TonB-dependent receptor, plug (Fjoh_0252) in Flavobacterium johnsoniae [A5FND7]

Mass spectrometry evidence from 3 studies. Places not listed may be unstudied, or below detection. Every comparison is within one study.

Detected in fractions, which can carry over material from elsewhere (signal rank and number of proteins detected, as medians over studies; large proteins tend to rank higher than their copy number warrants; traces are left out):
• cultured cells, outer membrane	rank 43 of 1800 (1 study)
• cultured cells, membranes	rank 250 of 1700 (2 studies, 140 to 360)

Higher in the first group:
• outer membrane fraction of Flavobacterium johnsoniae UW101 grown in CYE medium; lolB1 deletion vs wild type: 2-fold (n=5)

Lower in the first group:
• membranes of Flavobacterium johnsoniae UW101 bamA depletion strain grown in CYE medium; BamA depletion (aTC removed 6 h) vs BamA induced (with aTC): 2.4-fold (n=3)